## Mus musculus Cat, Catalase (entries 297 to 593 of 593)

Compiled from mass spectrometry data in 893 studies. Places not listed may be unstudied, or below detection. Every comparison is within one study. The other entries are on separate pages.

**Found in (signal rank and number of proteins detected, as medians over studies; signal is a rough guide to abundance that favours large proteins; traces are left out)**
* hypothalamus: rank 1600 of 6000 (7 studies, 1100 to 2300)
* E0771 cells: rank 1600 of 6000 (1 study)
* cecal submucosal edema: rank 940 of 2100 (1 study)
* neural retina: rank 1600 of 6200 (2 studies, 1200 to 2100)
* Pfa1 embryonic fibroblasts: rank 910 of 1900 (1 study)
* olfactory bulb: rank 1300 of 3600 (3 studies, 1100 to 2300)
* hippocampus: rank 1400 of 4500 (37 studies, middle half 1100 to 2000)
* prefrontal cortex: rank 1600 of 5600 (4 studies, 1300 to 1700)
* GT1-7 cells: rank 1300 of 3700 (1 study)
* nucleus pulposus: rank 1400 of 4300 (1 study)
* superior mesenteric artery: rank 1100 of 2400 (1 study)
* Paneth cells: rank 1500 of 4600 (1 study)
* C2C12 myotubes: rank 1400 of 3700 (4 studies, 920 to 1800)
* forebrain excitatory neurons: rank 1600 of 4700 (1 study)
* Paneth cells (Mus musculus with Salmonella enterica): rank 1600 of 4600 (1 study)
* dentate gyrus: rank 1500 of 3800 (2 studies, 620 to 2300)
* bEnd.3 cells: rank 1700 of 5300 (2 studies, 1300 to 2200)
* cerebrospinal fluid: rank 1100 of 2000 (2 studies, 730 to 1400)
* splenic CD4+ T cells: rank 1000 of 1700 (1 study)
* spinal cord macrophages: rank 2300 of 8400 (1 study)
* midbrain: rank 1800 of 5100 (1 study)
* corpus callosum: rank 1800 of 5100 (2 studies, 1800 to 1900)
* Pfa1 cells: rank 1700 of 4100 (1 study)
* nucleus accumbens: rank 2000 of 5400 (1 study)
* cortex: rank 1700 of 4200 (3 studies, 1400 to 1800)
* colonic mucus: rank 1100 of 1500 (1 study)
* frontal cortex: rank 2000 of 5400 (2 studies, 1800 to 2300)
* CT26 cells: rank 1300 of 2100 (1 study)
* cultured hippocampal neurons: rank 1900 of 4400 (1 study)
* medial prefrontal cortex: rank 1400 of 2400 (1 study)
* oocytes and preimplantation embryos: rank 1500 of 2600 (1 study)
* retina: rank 2000 of 4600 (8 studies, middle half 1800 to 2700)
* muscle stem cells: rank 2300 of 5900 (2 studies, 1600 to 3000)
* Hepa 1-6 cells: rank 2400 of 6100 (2 studies, 2100 to 2800)
* bone marrow neutrophils: rank 2000 of 4000 (3 studies, 1600 to 2400)
* striatum: rank 2400 of 5700 (7 studies, 1600 to 3100)
* round spermatids: rank 2800 of 6100 (2 studies, 2700 to 3000)
* oocytes: rank 2300 of 3600 (4 studies, 750 to 3000)
* blastocyst: rank 2600 of 4300 (4 studies, 860 to 2800)
* morula: rank 2700 of 4300 (2 studies, 1700 to 3600)
* dentate gyrus granule cell layer: rank 2600 of 3700 (1 study)
* hippocampal graft (Homo sapiens with Mus musculus): rank 3800 of 7600 (1 study)
* MIN6 cells: rank 4300 of 8300 (1 study)
* pancreatic islets: rank 4100 of 7200 (4 studies, 890 to 4800)
* bloodstream-form parasites (Trypanosoma brucei brucei with Mus musculus): rank 3700 of 5300 (1 study)

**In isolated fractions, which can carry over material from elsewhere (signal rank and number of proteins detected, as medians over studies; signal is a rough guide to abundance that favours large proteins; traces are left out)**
* liver, mitochondria: rank 2 of 1600 (9 studies, middle half 2 to 4)
* liver, nuclear extract: rank 4 of 6500 (1 study)
* kidney, nuclear extract: rank 12 of 7200 (1 study)
* liver, cytoplasm: rank 20 of 6600 (1 study)
* primary hepatocytes, insoluble fraction: rank 12 of 2200 (1 study)
* J774 macrophages, light membranes: rank 32 of 3100 (1 study)
* liver, extracellular matrix: rank 31 of 2800 (1 study)
* liver, membranes: rank 44 of 3500 (1 study)
* liver, extracellular vesicles: rank 32 of 1400 (1 study)
* kidney, extracted fraction: rank 44 of 2300 (1 study)
* bone marrow-derived macrophages, phagosomes: rank 46 of 2100 (1 study)
* splenic dendritic cells, intracellular compartment: rank 54 of 1500 (1 study)
* kidney tubular epithelial cells, mitochondria: rank 57 of 1400 (1 study)
* primary hepatocytes, culture medium: rank 84 of 2900 (1 study)
* adipocytes, extracellular vesicles: rank 69 of 1800 (1 study)
* liver, post-nuclear supernatant: rank 110 of 3800 (1 study)
* gonadal white adipocytes, culture medium: rank 150 of 6900 (1 study)
* kidney, mitochondria: rank 64 of 1100 (2 studies, 3 to 120)
* kidney, decellularized extracellular matrix: rank 22 of 110 (1 study)
* lung, nuclear extract: rank 180 of 7400 (1 study)
* placenta, extracellular vesicles: rank 79 of 1200 (1 study)
* lung, soluble fraction: rank 100 of 1900 (1 study)
* embryonic fibroblasts, membranes: rank 150 of 3700 (1 study)
* liver, nucleus: rank 130 of 2800 (1 study)
* small intestine, extracellular vesicles: rank 75 of 900 (1 study)
* mesothelial cells, membranes: rank 200 of 6000 (1 study)
* bone marrow-derived macrophages, culture medium: rank 93 of 1200 (1 study)
* lung, integral membranes: rank 130 of 2200 (1 study)
* brown adipose tissue, mitochondria: rank 110 of 1100 (6 studies, 81 to 190)
* kidney, ribosomes: rank 58 of 310 (1 study)
* pancreas, soluble fraction: rank 220 of 4000 (1 study)
* intestinal organoids, mitochondria: rank 190 of 2700 (1 study)
* primary neurons, culture medium: rank 81 of 470 (1 study)
* skeletal muscle, cytosol: rank 150 of 1500 (1 study)
* heart left ventricle, soluble fraction: rank 240 of 3800 (1 study)
* hepatocytes, culture medium: rank 140 of 1400 (1 study)
* bone marrow, membranes: rank 370 of 8500 (1 study)
* lung, insoluble fraction: rank 180 of 2000 (1 study)
* small intestinal epithelial cells, membranes: rank 340 of 6400 (1 study)
* blood plasma, extracellular vesicles: rank 190 of 1500 (1 study)
* prostate organoids, culture medium: rank 82 of 280 (1 study)
* liver, ribosomes: rank 82 of 280 (1 study)
* kidney, integral membranes: rank 210 of 1700 (1 study)
* lung, extracellular vesicles: rank 290 of 2600 (1 study)
* hepatic stellate cells, membranes: rank 360 of 3900 (1 study)
* iKras PDAC cells, OOPS organic phase: rank 330 of 2600 (1 study)
* brown adipocytes, mitochondria: rank 360 of 3200 (1 study)
* Engelbreth-Holm-Swarm sarcoma, extracellular matrix: rank 270 of 1600 (1 study)
* heart, membranes: rank 410 of 3800 (2 studies, 350 to 460)
* bone marrow-derived dendritic cells, phagosomes: rank 320 of 2300 (1 study)
* reprogrammed hepatocytes, culture medium: rank 280 of 1700 (1 study)
* cortical neurons, axons: rank 240 of 1100 (1 study)
* heart, mitochondria: rank 270 of 1500 (6 studies, 100 to 550)
* primary myoblasts, cytoplasm: rank 450 of 3800 (1 study)
* frontal cortex, synaptosomes: rank 410 of 3000 (1 study)
* brain microvessels, microvascular fragments: rank 750 of 9100 (1 study)
* C2C12 cells, cytoplasm: rank 670 of 6900 (1 study)
* cerebellar neurons, axons: rank 300 of 1100 (1 study)
* brain, membranes: rank 640 of 4300 (2 studies, 570 to 710)
* inferior colliculus, synaptosome-enriched P2 fraction: rank 710 of 4700 (1 study)
* dental epithelium, nucleus: rank 500 of 2000 (1 study)
* GT1-7 cells, mitochondria: rank 670 of 3400 (1 study)
* cortical neurons, membranes: rank 510 of 1900 (1 study)
* gastrocnemius muscle, soluble fraction: rank 760 of 4300 (1 study)
* GT1-7 cells, light organelle pellet: rank 720 of 3500 (1 study)
* brain, synaptoneurosomes: rank 840 of 4300 (1 study)
* cerebral cortex, synaptoneurosomes: rank 1200 of 8600 (1 study)
* stem cells, chromatin: rank 920 of 4600 (1 study)
* induced regulatory T cells, cell surface: rank 690 of 2400 (1 study)
* cortical neuron soma, soma: rank 1100 of 5800 (1 study)
* embryonic stem cells, cytosol: rank 840 of 3300 (1 study)
* cortical neuron neurites, neurites: rank 1000 of 4500 (1 study)
* E0771 LM2 cells, plasma membrane: rank 930 of 3300 (1 study)
* hippocampus, synaptosomes: rank 1200 of 5000 (3 studies, 960 to 1900)
* mesothelial cells, cytosol: rank 1100 of 4200 (1 study)
* brain and spinal cord, myelin: rank 1100 of 4400 (1 study)
* skeletal muscle, soluble fraction: rank 920 of 3100 (1 study)
* T-cell blasts, exosomes: rank 1000 of 3500 (1 study)
* MH-S cells, extracellular vesicles: rank 1100 of 4300 (1 study)
* bone marrow, cytoplasm: rank 1600 of 7300 (1 study)
* C2C12 cells, nucleus: rank 1500 of 5800 (1 study)
* cerebral cortex, synaptosomes: rank 1600 of 6400 (2 studies, 980 to 2300)
* pluripotent stem cells, chromatin: rank 1600 of 5600 (1 study)

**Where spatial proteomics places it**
* peroxisome: E14TG2a cells

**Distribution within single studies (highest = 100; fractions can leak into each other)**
* liver 100, kidney 79, lung 40, skeletal muscle 39, down to cerebellum 32
* kidney 100, liver 98, brain 12
* kidney 100, lung 48, spleen 4, thymus 2
* cultured microglia 100, microglia 54, BV-2 cells 47
* liver 100, kidney 89, brain 12
* kidney 100, liver 90, subcutaneous white adipose tissue 71, gonadal adipose tissue 68, down to brain 4
* dorsal root ganglion 100, sciatic nerve 88, paw skin 53, dorsal spinal cord 33
* fractions of 4T1 cells: 2800 g pellet 100, motile vesicles 81, blebbisomes 40, large extracellular vesicles 22, down to small extracellular vesicles 3

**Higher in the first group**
* secreted proteins in concentrated culture supernatant of mouse 9091 pancreatic cancer cells | trametinib plus nintedanib (7 days) vs untreated | 1.8-fold (n=3)
* adipocyte-derived extracellular vesicles from epididymal white adipose tissue of male C57BL/6J mice, isolated by ultracentrifugation | obese vs lean mice, ultracentrifugation-isolated AdEVs | 1.9-fold (n=4)
* adipocyte-derived extracellular vesicles from epididymal white adipose tissue of male C57BL/6J mice, isolated by size-exclusion chromatography | obese vs lean mice, SEC-isolated AdEVs | 1.9-fold (n=4)
* aorta arch of adult male Ldlr-/- mice | high-fat diet vs normal chow diet | 1.7-fold (n=5)
* aorta segments of adult male Apoe-/- mice | angiotensin II infusion vs saline | 1.6-fold (n=48)
* aorta segments of adult male Ldlr-/- mice | angiotensin II infusion vs saline | 1.6-fold (n=48)
* primary B cells from mouse lymph nodes | MYCi361 vs untreated, both activated | 1.6-fold (n=3)
* blastocysts from C57BL/6J female x PWK/PhJ male mice, cultured in vitro from 8-cell embryos vs full-grown oocytes of C57BL/6J female mice | blastocyst vs full-grown oocyte | quantified only in Blastocyst (n=2)
* single pre-implantation mouse embryos | L-carnitine vs none, both under mTOR inhibitor for 2 days | 1.6-fold (n=5)
* blood plasma of C57BL/6J wild-type mice | Candida albicans infection vs naive, in wild-type mice | 2.8-fold (n=6)
* blood plasma of 8-week-old C57BL/6J wild-type mice | yeast infection (72 h) vs naive, in wild-type mice | 2.8-fold (n=6)
* blood plasma of C57BL/6 (Black) mice | 5 days after Trypanosoma brucei brucei infection vs before infection, in control Black mice | 2.4-fold (n=4)
* blood plasma of haptoglobin-knockout mice | 5 days after Trypanosoma brucei brucei infection vs before infection, in haptoglobin-knockout mice | 4.5-fold (n=4)
* TCA/acetone-precipitated serum of adult male DBA/2 mice | malaria-associated ARDS at 7 days post-infection vs uninfected control | 3.2-fold (n=4)
* TCA/acetone-precipitated serum of adult male DBA/2 mice | malaria-associated ARDS at 9 days post-infection vs uninfected control | 6.2-fold (n=4)
* flow-sorted bone marrow neutrophils of adult mice | Candida albicans infection (5 days) vs PBS injection | 1.6-fold (n=3)
* sorted CD45-intermediate B220-intermediate IgM-negative pro- and pre-B cell precursors from bone marrow of mice | leukemia with heterozygous mutant IL7R vs control pro/pre-B cells | 2.8-fold (n=3)
* brainstem of 10-day-old mice | Pex2 knockout vs control | 1.7-fold (n=5)
* mitochondria isolated from immortalized mouse brown adipocytes differentiated in culture | Mtch2 siRNA knockdown vs control siRNA | 1.5-fold (n=4)
* crude mitochondrial fraction from brown adipose tissue of adult mice | cold (6 °C) for 24 h vs thermoneutrality (30 °C) | 2.1-fold (n=3)
* crude mitochondrial fraction from brown adipose tissue of adult mice | cold (6 °C) for 3 days vs thermoneutrality (30 °C) | 2.6-fold (n=3)
* crude mitochondrial fraction from brown adipose tissue of adult mice | cold (6 °C) for 7 days vs thermoneutrality (30 °C) | 3.4-fold (n=3)
* brown adipose tissue of mice | Emc3 knockout vs floxed control | 2.4-fold (n=3)
* CD8 T cells sorted from lymph nodes of P14 TCR-transgenic mice after in vitro peptide stimulation | PD184352 (2 uM) vs no inhibitor, both GP33-stimulated for 24 h | 1.6-fold (n=3)
* cerebellum of 10-day-old mice | Pex2 knockout vs control | 2-fold (n=5)
* cerebral cortex of 10-day-old mice | Pex2 knockout vs control | 2.2-fold (n=5)
* EpCAM+ colonic epithelial cells sorted from distal colon of C57BL/6 mice | wild-type C. rodentium-attached cells (6 dpi) vs uninfected | 1.4-fold (n=3)
* EpCAM+ colonic epithelial cells sorted from distal colon of C57BL/6 mice | CRM12 C. rodentium-attached cells (6 dpi) vs uninfected | 1.5-fold (n=3)
* corpus callosum of mice | lysolecithin lesion at 7 dpi vs no injection | 1.6-fold (n=4)
* cultured early preimplantation embryos of mice | untreated culture for 12 h vs 0 h | 5.1-fold (n=2)
* gastrocnemius muscle of adult male mice | COX10 knockout vs wild type | 1.8-fold (n=3)
* mouse embryonic stem cell-derived gastruloids | 48 h vs 0 h | 1.7-fold (n=3)
* heart tissue of mice | heterozygous Chchd10 mutant knock-in vs wild type | 2.4-fold (n=4)
* heart of young mice | cardiac-specific Cox10 knockout vs wild type | 1.6-fold (n=5)
* hearts of mice | AAV wild-type Rbm20 vs PBS, in wild-type mice | 1.4-fold (n=4)
* laser-microdissected crypts of the ileum of adult C57BL mice | alcohol-containing diet vs pair-fed control diet | 2.8-fold (n=7)
* mini-gut organoids grown from mouse Lgr5+ intestinal stem cells in Matrigel | differentiated enterocyte-like state (Wnt inhibition with IWP-2) vs crypt-like state (Wnt stimulation with CHIR99021) | 5.7-fold (n=3)
* mini-gut organoids grown in Matrigel from mouse Lgr5+ intestinal stem cells | differentiated (Wnt inhibition, IWP-2) vs crypt-like (Wnt stimulation, CHIR99021) | 5.7-fold (n=3)
* J774.2 mouse macrophage cells | Mycobacterium tuberculosis infection (MOI 5, 24 h) vs uninfected | 1.7-fold (n=3)
* kidney lysosomal fractions of mice | AEP knockout vs wild type | 3.8-fold (n=3)
* kidney of C57BL/6J mice | 4 weeks vs 1 week of age | 5.6-fold (n=10)
* left ventricle of adult mice | high-fat diet and L-NAME vs standard chow diet | 1.7-fold (n=5)
* whole lenses of postnatal day 1 C57BL/6J mice | K6W-Ub transgenic vs wild type, at postnatal day 1 | 1.5-fold (n=3)
* whole lenses of postnatal day 30 C57BL/6J mice vs whole lenses of postnatal day 1 C57BL/6J mice | postnatal day 30 vs postnatal day 1, wild type | 1.5-fold (n=3)
* liver of male C57BL/6 mice | NPLC0393 vs no NPLC0393, both with CCl4 | 1.6-fold (n=3)
* liver of C57BL/6J mice | 4 weeks vs 1 week of age | 2.1-fold (n=10)
* liver of female Lal-/- (lysosomal acid lipase-deficient) mice | lanifibranor (30 mg/kg, 21 days) vs vehicle | 2.1-fold (n=4)
* mouse lung tumor-derived cells expressing Eml4-Alk variant 1 | lorlatinib vs DMSO | 2.3-fold (n=4)
* mouse lung tumor-derived cells expressing Eml4-Alk variant 3 | lorlatinib vs DMSO | 3.9-fold (n=4)
* mouse MH22a hepatoma cells | tirapazamine-resistant subline (kept in 5 µM tirapazamine) vs parental line | 2-fold (n=3)
* mouse NIH-3T3 fibroblasts | valinomycin with oleic acid vs valinomycin alone | 1.9-fold (n=3)
* pancreatic islets of female mice | beta-cell Vps41 knockout vs floxed control | 2.4-fold (n=3)
* primary hepatocytes isolated from liver of adult male C57BL/6NTac mice and 2D-cultured vs liver of adult male C57BL/6NTac mice | 24 h 2D culture of primary hepatocytes vs whole liver | 2.2-fold (n=8)
* YFP-high sorted Purkinje neurons of mice | Mfn2 knockout vs control, at 8 weeks | 1.9-fold (n=3)
* quadriceps muscle of young mice | voluntary wheel running vs sedentary, female mice at ZT16 | 1.5-fold (n=3)
* right ventricle of adult mice | high-fat diet and L-NAME vs standard chow diet | 1.8-fold (n=4)
* sorted male germ cells from mouse testis | round spermatids vs late diplotene spermatocytes | 86-fold (n=3)
* myofibrillar fraction of gastrocnemius muscle of male CD2F1 mice | C26 cancer cachexia vs saline-injected control | 1.9-fold (n=6)
* skeletal muscle of C57BL/6N mice | CAG-TFAM overexpression vs control | 2.4-fold (n=4)
* small intestinal crypts of young mice | dietary restriction vs ad libitum feeding | 1.7-fold (n=4)
* flow-sorted splenic CD4+ T cells from Plasmodium chabaudi-infected mice at day 6 of infection | activated (CD11a-positive) vs control (CD11a-negative) CD4+ T cells, in wild-type mice | 1.7-fold (n=3)
* flow-sorted splenic CD4+ T cells from Plasmodium chabaudi-infected mice at day 6 of infection | activated (CD11a-positive) vs control (CD11a-negative) CD4+ T cells, in P2rx7 knockout mice | 1.8-fold (n=3)
* subcutaneous white adipose tissue of male C57BL/6J mice | cold (5 °C) vs thermoneutral (30 °C), 3 weeks | 1.7-fold (n=5)
* testis of 11-month-old male mice | human aromatase overexpression (AROM+) vs wild type | 2-fold (n=3)
* testes of adult mice | Mov10l1 conditional knockout vs littermate control | 1.5-fold (n=5)
* in vitro polarised CD4+ T cells from spleen and lymph nodes of mice | HDAC1 knockout vs wild type, under classical Th2 polarisation | 1.4-fold (n=4)

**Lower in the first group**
* 3T3-L1 adipocytes differentiated in culture | Lactobacillus reuteri lysate vs untreated, day 2 of differentiation | 1.5-fold (n=4)
* 3T3-L1 adipocytes differentiated in culture | Lactobacillus reuteri lysate vs untreated, day 8 of differentiation | 1.6-fold (n=4)
* primary B cells from mouse lymph nodes, activated in culture | LPS + IL-4 stimulation vs naive | 2.1-fold (n=3)
* primary B cells from mouse lymph nodes | activated vs naive | 1.6-fold (n=3)
* CD19+ B cells sorted from lymph nodes of adult C57BL/6 mice | LPS and IL-4 (24 h) vs naive | 1.6-fold (n=3)
* B cells purified from lymph nodes of adult C57BL/6 mice | anti-CD40 + IL-4 (40 h) vs naive | 1.7-fold (n=3)
* B cells purified from lymph nodes of adult C57BL/6 mice | anti-IgM + anti-CD40 (40 h) vs naive | 1.6-fold (n=3)
* B cells purified from lymph nodes of adult C57BL/6 mice | anti-IgM + anti-CD40 + IL-4 (40 h) vs naive | 1.6-fold (n=3)
* B cells purified from lymph nodes of adult C57BL/6 mice | anti-IgM + IL-4 (40 h) vs naive | 1.7-fold (n=3)
* single pre-implantation mouse embryos | FOXO inhibitor vs none, both with L-carnitine under mTOR inhibitor for 5 days | 1.5-fold (n=5)
* blood plasma of C57BL/6 (Black) mice | 12 days after Trypanosoma brucei brucei infection vs before infection, in control Black mice | 2.4-fold (n=3)
* blood plasma of haptoglobin-knockout mice | 12 days after Trypanosoma brucei brucei infection vs before infection, in haptoglobin-knockout mice | 2.2-fold (n=3)
* blood serum of adult male C57BL/6JCrl mice | adenine-induced chronic kidney disease vs control diet, both vehicle-treated | 1.5-fold (n=5)
* membrane fraction of bone marrow cells from INR leukemic mice co-cultured with bone marrow endothelial cells | Compound 27 Elovl1 inhibitor (7 days) vs vehicle | 1.9-fold (n=3)
* bone marrow-derived macrophages differentiated in vitro with M-CSF from C57BL/6J mice | LPS (10 ng/ml, 24 h) vs untreated | 2.2-fold (n=4)
* brain of C57BL/6J mice | 4 weeks vs 1 week of age | 2.2-fold (n=9)
* C2C12 mouse myoblast cells | Zbed6 knockout vs wild type | 2.1-fold
* cultured mouse cells with wild-type ZNG1 | Beng50 vs untreated, wild-type cells | 1.6-fold (n=4)
* mouse E14Tg2a embryonic stem cells | serum/LIF steady state vs 2iL ground state | 3.2-fold (n=3)
* mouse E14Tg2a embryonic stem cells | epiblast-like stem cells (72 h) vs 2iL ground state | 2.8-fold (n=3)
* mouse E14Tg2a embryonic stem cells | 2iL to serum/LIF for 1 day vs 2iL | 2.9-fold (n=3)
* mouse E14Tg2a embryonic stem cells | 2iL to serum/LIF for 3 days vs 2iL | 4.2-fold (n=3)
* mouse E14Tg2a embryonic stem cells | 2iL to serum/LIF for 7 days vs 2iL | 2.9-fold (n=3)
* epididymal visceral white adipose tissue of mice | 8 weeks high-fat diet vs 8 weeks regular chow | 2.4-fold (n=5)
* epididymal visceral white adipose tissue of mice | 4 weeks high-fat diet then 4 weeks chow vs 8 weeks regular chow | 2.9-fold (n=5)
* hippocampus of adult mice | type 2 diabetes (DMSO vehicle) vs healthy control | 2.5-fold (n=4)
* RNA-crosslinked protein interface fraction (OOPS) of mouse iKras pancreatic ductal adenocarcinoma cells | Kras G12D induction (doxycycline 24 h) vs uninduced | 2.4-fold (n=6)
* organic phase (non-RNA-bound) protein fraction (OOPS) of mouse iKras pancreatic ductal adenocarcinoma cells | Kras G12D induction (doxycycline 24 h) vs uninduced | 2.1-fold (n=8)
* mouse iKras pancreatic ductal adenocarcinoma cells | Kras G12D induction (doxycycline 24 h) vs uninduced | 2.1-fold (n=2)
* immortalized mouse macrophages (wild type) | LPS (6 h) vs untreated | 1.8-fold (n=3)
* immortalized mouse macrophages with CRISPR MARCKS knockout | LPS (6 h) vs untreated, in MARCKS knockout cells | 2.1-fold (n=3)
* kidney of adult mice | unilateral ureteral obstruction vs sham operation | 6.4-fold (n=5)
* whole lenses of postnatal day 1 C57BL/6J mice vs whole lenses of embryonic day 15.5 C57BL/6J mice | postnatal day 1 vs embryonic day 15.5, wild type | 1.3-fold (n=3)
* mitochondria isolated from liver of adult C3H/HeJ mice | DEN-induced tumor vs saline-treated liver | 2.6-fold (n=8)
* liver of C57BL/6N-background mice | Apc/Smad4 intestinal cancer cachexia vs wild-type littermates, females | 1.7-fold (n=2)
* liver of C57BL/6N-background mice | Apc/Smad4 intestinal cancer cachexia vs wild-type littermates, males | 1.7-fold (n=2)
* liver of BALB/c nude mice | SEKI melanoma xenograft cachexia vs tumour-free controls, females | 2.2-fold (n=2)
* liver of BALB/c nude mice | SEKI melanoma xenograft cachexia vs tumour-free controls, males | 1.8-fold (n=2)
* liver of male C57BL/6 mice | CCl4 vs olive oil control | 1.6-fold (n=3)
* liver of LAP-tTA/tetO-MYC mice | MYC-driven hepatocellular carcinoma (MYC on) vs normal liver (MYC off) | 26-fold (n=9)
* livers of adult female mice after 24 h fasting | hepatocyte Tsc1 knockout with RagA GTP vs wild type | 1.4-fold (n=4)
* liver of mice | liver-specific Lonp1 knockout vs wild type | 2.2-fold (n=3)
* liver of adult male CD2F1 mice | C26 tumour-bearing cachexia vs PBS control, both vehicle-treated | 2.2-fold (n=4)
* lung tissue of mice | bleomycin vs saline, in Vcan heterozygous mice | 2.1-fold (n=3)
* lung of adult C57BL/6J mice | bleomycin (21 days) vs PBS, in wild type | 1.5-fold (n=3)
* extracellular vesicles from mouse macrophage cultures | Ba-EVs (periodontitis model) vs control EVs | 1.3-fold (n=3)
* purified monocytic myeloid-derived suppressor cells differentiated ex vivo from bone marrow of C57BL/6 mice vs ex vivo differentiated bone marrow-derived myeloid cells of C57BL/6 mice cultured in B16F0-MCSF conditioned medium | monocytic MDSC vs TAM | 6.2-fold (n=3)
* neocortex lysate of CD-1 mice | E15.5 vs E14 | 1.5-fold (n=3)
* mouse NIH-3T3 fibroblasts | valinomycin vs vehicle | 2.8-fold (n=3)
* mouse NIH/3T3 fibroblasts | cycloheximide vs control | 3.6-fold (n=4)
* sorted male germ cells from mouse testis | zygotene vs leptotene spermatocytes | 1.8-fold (n=3)
* in vitro polarised CD4+ T cells from spleen and lymph nodes of mice | pathogenic Th2 (TSLP + anti-GITR) vs classical Th2 polarisation, in HDAC1 knockout cells | 1.5-fold (n=4)

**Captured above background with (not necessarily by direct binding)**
* BiCAP GFP-trap pull-downs of FAM134B1-Venus fragment complexes from C2C12 myotubes | doxycycline-induced V2 complementation vs no doxycycline | 3-fold (n=4)
* BiCAP GFP-trap pull-downs of FAM134B1-Venus fragment complexes from C2C12 myotubes | FAM134B1/FAM134B2 complex pull-down vs uninduced control | 2.2-fold (n=4)
* anti-GR ChIP pull-downs from mouse embryonic fibroblasts | anti-GR pull-down vs IgG pull-down, in wild-type cells | 17-fold (n=3)
* anti-FLAG pull-downs from cultured mouse primary neurons | FLAG-Egr1-uORF pull-down vs NIF control pull-down, without cLTP | 10-fold (n=3)
* anti-FLAG pull-downs from cultured mouse primary neurons | FLAG-Egr1-uORF pull-down vs NIF control pull-down, with 1 h cLTP | 17-fold (n=3)
* anti-CHD1 pull-downs of crosslinked chromatin from mouse prostate adenocarcinoma epithelial cells vs anti-IgG pull-downs of crosslinked chromatin from mouse prostate adenocarcinoma epithelial cells | CHD1 antibody pull-down vs IgG control pull-down | 4.9-fold (n=2)
* sciatic nerve axoplasm of mice, pulled down with biotinylated RNA | B2 SINE 5' fragment RNA pull-down vs biotin-only pull-down | 3.4-fold (n=3)
* sciatic nerve axoplasm of mice, pulled down with biotinylated RNA | B2 SINE 3' fragment RNA pull-down vs biotin-only pull-down | 2.6-fold (n=3)

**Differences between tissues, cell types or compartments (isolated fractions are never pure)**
* extracellular vesicles from mouse 4T1 breast cancer cells | MoVes vs small EVs | 34-fold higher (n=3)
* extracellular vesicles from mouse 4T1 breast cancer cells | MoVes vs large EVs | 3.2-fold higher (n=3)
* Mus musculus | abscess interface vs cortex, 10 days post infection | 7.7-fold lower (n=2)
* Mus musculus brain | pericentric heterochromatin vs whole nuclei, brain | quantified only in brain nuclei (n=3)
* Mus musculus | brain capillary fraction vs whole brain lysate | 2.9-fold higher (n=4)
* Mus musculus | isolated brain endothelial cells vs full brain tissue | 3.4-fold higher (n=4)
* Mus musculus synaptic membranes | cerebellum vs hippocampus, males | 1.6-fold higher (n=4)
* Mus musculus | cerebellum vs frontal cortex | 2.1-fold higher (n=8)
* Mus musculus | dorsal spinal cord vs dorsal root ganglia | 2.9-fold lower (n=6)
* Mus musculus mitochondria | heart vs brown adipose tissue | 1.7-fold lower (n=5)
* Mus musculus mitochondria | heart vs skeletal muscle mitochondria, fed | 4.4-fold higher (n=5)
* Mus musculus mitochondria | kidney vs liver | 4-fold lower (n=5)
* Mus musculus | kidney vs brain | 8-fold higher (n=2)
* Mus musculus | kidney vs brain | 7.5-fold higher (n=2)
* Mus musculus nuclear extract | kidney vs liver, ZT4 | 1.9-fold lower (n=3)
* Mus musculus nuclear extract | kidney vs liver, ZT10 | 2.7-fold lower (n=3)
* Mus musculus | abscess vs cortex, 4 days post infection | 4-fold lower (n=3)
* Mus musculus | abscess vs cortex, 10 days post infection | 10-fold lower (n=2)
* Mus musculus | Lgr5-high cells vs Lgr5-low cells | 1.5-fold lower (n=12)
* Mus musculus mitochondria | liver vs heart | 120-fold higher (n=5)
* Mus musculus | liver vs brain | 7.9-fold higher (n=2)
* Mus musculus liver | pericentric heterochromatin vs whole nuclei, liver | 170-fold lower (n=3)
* Mus musculus | liver vs brain | 8.5-fold higher (n=2)
* Mus musculus | lung vs kidney | 2.4-fold lower (n=3)
* Mus musculus membranes | lung vs liver | 18-fold lower (n=3)
* Mus musculus nuclear extract | lung vs liver, ZT7 | 8.6-fold lower (n=3)
* Mus musculus nuclear extract | lung vs liver, ZT10 | 20-fold lower (n=3)
* Mus musculus | podocytes vs endothelial cells | 1.6-fold higher (n=5)
* Mus musculus | epithelial cell-enriched fraction vs whole jejunum tissue | 3-fold higher (n=9)
* Mus musculus T-cell blasts | TIS vs parental cell lysate | 1.8-fold lower (n=3)
* Mus musculus T-cell blasts | exosomes vs parental cell lysate | 4.6-fold lower (n=3)
* Mus musculus T-cell blasts | exosomes vs parental cell lysate | 1.6-fold higher (n=3)
* Mus musculus | thymus vs spleen | 2.2-fold lower (n=3)

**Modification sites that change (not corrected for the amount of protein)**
* S21 phosphorylation (P24270): liver of mice | long-acting glucagon analogue vs vehicle, chow diet | 2.4-fold higher (n=4)